## PBANKA_1122900 (hexokinase, putative), Plasmodium berghei

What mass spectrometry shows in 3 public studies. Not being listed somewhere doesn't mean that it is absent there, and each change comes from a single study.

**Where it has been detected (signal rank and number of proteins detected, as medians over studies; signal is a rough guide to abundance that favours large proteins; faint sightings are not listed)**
zygotes; no. 90 of 1200 (1 study)
schizonts; no. 1100 of 1800 (1 study)
salivary gland (Anopheles gambiae with Plasmodium berghei); no. 1900 of 3000 (1 study)

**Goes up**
Plasmodium berghei infection vs uninfected — salivary glands of adult female Anopheles gambiae mosquitoes — quantified only in P. berghei infected (n=3)